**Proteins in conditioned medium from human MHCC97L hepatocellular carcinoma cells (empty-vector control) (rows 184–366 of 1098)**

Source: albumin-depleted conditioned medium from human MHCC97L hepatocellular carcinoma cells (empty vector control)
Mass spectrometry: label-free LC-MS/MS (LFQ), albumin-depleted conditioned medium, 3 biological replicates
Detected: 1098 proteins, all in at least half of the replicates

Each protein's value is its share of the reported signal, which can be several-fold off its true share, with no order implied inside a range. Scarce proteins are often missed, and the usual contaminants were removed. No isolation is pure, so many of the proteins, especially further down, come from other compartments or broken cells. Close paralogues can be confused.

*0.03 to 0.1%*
ACAT2 [Q9BWD1]; ADM [P35318]; AGRN [O00468]; AGT [P01019]; AHSA1 [O95433]; AIFM1 [O95831]; ANP32B [Q92688]; ANP32E [Q9BTT0]; ANXA4 [P09525]; ASAH1 [Q13510]; ASL [P04424]; ATP6AP2 [O75787]; BLMH [Q13867].
BPNT1 [O95861]; BSG [P35613]; BTD [P43251]; C11orf54 [Q9H0W9]; C1S [P09871]; CA2 [P00918]; CALU [O43852]; CAND1 [Q86VP6]; CANT1 [Q8WVQ1]; CAPZA2 [P47755]; CAPZB [P47756]; CAV1 [Q03135]; CBX3 [Q13185].
CEACAM6 [P40199]; CLIC4 [Q9Y696]; CLTC [Q00610]; CMPK1 [P30085]; CPPED1 [Q9BRF8]; CST3 [P01034]; CTTN [Q14247]; CUTA [O60888]; CYCS [P99999]; DDB1 [Q16531]; DDT/DDTL [P30046]; DNASE2 [O00115]; DSG2 [Q14126].
EEF1G [P26641]; EIF4A1 [P60842]; ELOC [Q15369]; ENOPH1 [Q9UHY7]; EPDR1 [Q9UM22]; ESD [P10768]; FABP5 [Q01469]; FASN [P49327]; FGL1 [Q08830]; FH [P07954]; FSCN1 [Q16658]; G3BP1 [Q13283]; G6PD [P11413].
GBE1 [Q04446]; GCLC [P48506]; GCLM [P48507]; GGCT [O75223]; GLRX [P35754]; GMFB [P60983]; GNPDA1 [P46926]; GSTM3 [P21266]; GSTO1 [P78417]; HDGF [P51858]; HEBP2 [Q9Y5Z4]; HEXB [P07686]; HNRNPF [P52597].
HNRNPU [Q00839]; HSP90AA1 [P07900]; HSPD1 [P10809]; HSPH1 [Q92598]; IMPA1 [P29218]; JAG1 [P78504]; KHSRP [Q92945]; KRT19 [P08727]; KRT20 [P35900]; KYAT3 [Q6YP21]; LAMB1 [P07942]; LAMP2 [P13473]; LASP1 [Q14847].
LDHB [P07195]; LGALS1 [P09382]; LMNA [P02545]; LMNB1 [P20700]; MDH1 [P40925]; MTAP [Q13126]; MYDGF [Q969H8]; MYG1 [Q9HB07]; MYH9 [P35579]; MYL6 [P60660]; NID1 [P14543]; NIF3L1 [Q9GZT8]; NPEPPS [P55786].
NPM1 [P06748]; NUDT5 [Q9UKK9]; NUTF2 [P61970]; OLA1 [Q9NTK5]; OTUB1 [Q96FW1]; PCBD1 [P61457]; PCMT1 [P22061]; PDXK [O00764]; PGM1 [P36871]; PGM2 [Q96G03]; PLBD2 [Q8NHP8]; PPM1G [O15355]; PPP2R1A [P30153].
PRDX2 [P32119]; PRDX3 [P30048]; PRDX6 [P30041]; PSMA3 [P25788]; PSMB5 [P28074]; PSMB6 [P28072]; PSMB7 [Q99436]; PSMD5 [Q16401]; PSPH [P78330]; PTGES3 [Q15185]; PTPRK [Q15262]; QPRT [Q15274]; RAB1A [P62820].
RAD23B [P54727]; RBBP7 [Q16576]; RNASE4 [P34096]; RO60 [P10155]; RPL12 [P30050]; RPLP0/RPLP0P6 [P05388]; RPLP2 [P05387]; SDCBP [O00560]; SELENBP1 [Q13228]; SERPINB6 [P35237]; SFN [P31947]; SOD2 [P04179]; SPTAN1 [Q13813].
SPTBN1 [Q01082]; SQSTM1 [Q13501]; SRGN [P10124]; TACC2 [O95359]; TFG [Q92734]; TFRC [P02786]; TNPO1 [Q92973]; TOR1AIP2 [Q8NFQ8]; TPD52 [P55327]; TPM2 [P07951]; TPM3 [P06753]; TSN [Q15631]; TUBA1C [Q9BQE3].
TUBB/TUBB2B/TUBB2A [P07437]; TWF1 [Q12792]; TXNL1 [O43396]; UBA1 [P22314]; UBE2L3/UBE2L5 [P68036]; UCHL3 [P15374]; VCL [P18206]; XPO1 [O14980]; XPOT [O43592].

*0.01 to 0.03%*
AMIGO2 [Q86SJ2]; ARIH2 [O95376]; ASPH [Q12797]; BROX [Q5VW32]; C1QBP [Q07021]; CLNS1A [P54105]; CMBL [Q96DG6]; CNPY2 [Q9Y2B0]; ERH [P84090]; GBA1 [P04062]; GLA [P06280]; GLRX3 [O76003]; HLA-A/HLA-H [P04439]; HSPA13 [P48723]; MCM3 [P25205]; NASP [P49321]; PABPC1/PABPC3 [P11940]; PDCD6IP [Q8WUM4]; PRKCSH [P14314]; PVR [P15151].
RAB7A [P51149]; RIDA [P52758]; RRBP1 [Q9P2E9]; SH3BGRL [O75368]; SKP1 [P63208]; TBCA [O75347]; TMPO [P42166]; TPM4 [P67936]; TSNAX [Q99598]; UBE2K [P61086]; VNN1 [O95497].